proP – Proline/betaine transporter, Escherichia coli [P0C0L7]

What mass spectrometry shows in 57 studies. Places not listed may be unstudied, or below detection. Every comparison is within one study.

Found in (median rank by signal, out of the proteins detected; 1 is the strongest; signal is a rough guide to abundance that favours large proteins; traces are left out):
  biofilm; rank 730 of 2100 (2 studies, 560 to 900)
  cultured cells (Escherichia coli with Eggerthella lenta); rank 640 of 1300 (1 study)
  cultured cells; rank 790 of 1800 (44 studies, middle half 650 to 1100)
  cultured cells (Escherichia coli with Escherichia phage hildybeyeler); rank 1100 of 2400 (1 study)

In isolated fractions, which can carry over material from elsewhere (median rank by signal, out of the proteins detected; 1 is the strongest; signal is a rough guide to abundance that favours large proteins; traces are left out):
  cultured cells, Tris/Triton X-100-soluble fraction; rank 79 of 820 (1 study)
  cultured cells, membrane vesicles, gradient fraction 3; rank 190 of 1600 (1 study)
  cultured cells, membrane vesicles, gradient fraction 4; rank 210 of 2000 (1 study)
  cultured cells, 40S particles; rank 160 of 1000 (1 study)
  cultured cells, membrane vesicles, gradient fraction 2; rank 150 of 760 (1 study)
  cultured cells, membrane vesicles, gradient fraction 5; rank 260 of 2000 (1 study)
  cultured cells, Tris/SDS-soluble fraction; rank 170 of 650 (1 study)
  cultured cells, 50S ribosomal particles; rank 200 of 860 (1 study)
  cultured cells, membrane vesicles, gradient fraction 6; rank 310 of 2000 (1 study)
  cultured cells, protein aggregates; rank 350 of 2400 (1 study)
  cultured cells, membranes; rank 290 of 1600 (2 studies, 220 to 370)
  cultured cells, 30S ribosomal particles; rank 250 of 1000 (1 study)
  cultured cells, membrane vesicles, gradient fraction 7; rank 400 of 2000 (1 study)
  cultured cells, insoluble fraction; rank 400 of 1900 (1 study)
  cultured cells, 20S particles; rank 310 of 1100 (1 study)
  cultured cells, membrane vesicles, gradient fraction 11; rank 460 of 1900 (1 study)
  cultured cells, membrane vesicles, gradient fraction 8; rank 550 of 2000 (1 study)

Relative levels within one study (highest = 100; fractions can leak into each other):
  fractions of cultured cells: membrane vesicles, gradient fraction 4 100, membrane vesicles, gradient fraction 3 95, membrane vesicles, gradient fraction 5 77, membrane vesicles, gradient fraction 2 74, down to membrane vesicles 30
  fractions of cultured cells: Tris/Triton X-100-soluble fraction 100, Tris/SDS-soluble fraction 35

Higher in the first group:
  periplasmic hGH production (Hbp signal peptide) vs empty vector — Escherichia coli W3110 Δrha cells carrying a rhamnose-inducible expression vector, grown in LB — quantified only in Hbp-hGH (n=3)
  aerobic vs anaerobic growth, wild type — uropathogenic Escherichia coli CFT073 cells grown in MOPS glucose minimal medium — 2.2-fold (n=3)
  aerobic vs anaerobic growth, wild type — Escherichia coli K-12 MG1655 cells grown in MOPS glucose minimal medium — 4.2-fold (n=3)
  90 min outgrowth vs stationary phase (0 min) — Escherichia coli K-12 cells growing in LB — 6-fold (n=2)
  exponential phase vs lag phase — Escherichia coli K-12 DH5α cells grown in M9LB medium — 1.4-fold (n=3)
  RNase digestion vs no RNase — OOPS interphase (protein-RNA adducts) from UV-cross-linked Escherichia coli cells — 2.5-fold (n=4)
  sdsR deletion vs wild type — Escherichia coli K-12 MG1655 cells grown in Gutnick minimal medium and nitrogen-starved for 24 h — 1.4-fold (n=3)
  nitroxoline-resistant mutant M7 vs wild type — Escherichia coli ATCC 25922 grown to early stationary phase in Mueller-Hinton broth — 2.1-fold (n=4)
  corramycin (0.125x MIC) vs DMSO — Escherichia coli ATCC 25922 cells grown in LB to early stationary phase — 1.5-fold (n=4)
  evolved K4Me2 vs K4e parental strain, during mevalonate production — engineered formatotrophic Escherichia coli K4 strains carrying the mevalonate pathway plasmid — 2.7-fold (n=4)
  glucose plus casamino acids vs glucose only, strain LY177 — Escherichia coli cells grown in M9 minimal medium — 1.6-fold (n=3)
  lyophilized vs flash-frozen cell pellets before bead-beating — cultured Escherichia coli K-12 MG1655 cells grown in LB broth — 2.4-fold (n=5)
  EPEC-0 infection (2 h) vs uninfected — human SNU-C5 colorectal cancer cells — 10-fold (n=2)
  EPEC-1 infection (2 h) vs uninfected — human SNU-C5 colorectal cancer cells — 47-fold (n=2)
  EPEC-2 infection (2 h) vs uninfected — human SNU-C5 colorectal cancer cells — 33-fold (n=2)
  EPEC-1 TirAA infection (2 h) vs uninfected — human SNU-C5 colorectal cancer cells — 58-fold (n=2)

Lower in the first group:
  human serum vs RPMI medium, 2 h — Escherichia coli clinical strain B36 cells — 1.8-fold (n=6)
  carbon starvation (4 h in M9 salts without carbon) vs exponential growth in LB — Escherichia coli K-12 cultures grown in LB — 2.2-fold (n=2)
  miaA deletion vs wild type — extraintestinal pathogenic Escherichia coli strain UTI89 grown in LB to mid-log phase — 1.9-fold (n=3)
  early stationary phase vs exponential phase — Escherichia coli K-12 DH5α cells grown in M9LB medium — 1.7-fold (n=3)
  lon E240K suppressor vs rnpA49 parent, both at 40 C — Escherichia coli K-12 MG1655 cultures — 1.6-fold (n=2)
  5x rnpA49 amplification vs rnpA49 parent, both at 40 C — Escherichia coli K-12 MG1655 cultures — 2.3-fold (n=2)
  tolC ybjP double deletion vs wild type, stationary phase — Escherichia coli BW25113 cells grown in Mueller Hinton broth, stationary phase — 2.7-fold (n=3)